crygmxl1 (Crystallin, gamma MX,-like 1) in Danio rerio [Q4VBU1]

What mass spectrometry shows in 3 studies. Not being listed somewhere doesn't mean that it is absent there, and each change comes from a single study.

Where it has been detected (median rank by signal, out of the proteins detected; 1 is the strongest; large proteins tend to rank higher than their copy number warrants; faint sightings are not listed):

- eye: #270 of 1700 (2 studies, 220 to 320)

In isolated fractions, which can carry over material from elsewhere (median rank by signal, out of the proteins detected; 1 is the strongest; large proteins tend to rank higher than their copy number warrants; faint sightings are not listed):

- lens, nucleus: #44 of 1500 (1 study)
- lens, cortex: #50 of 1600 (1 study)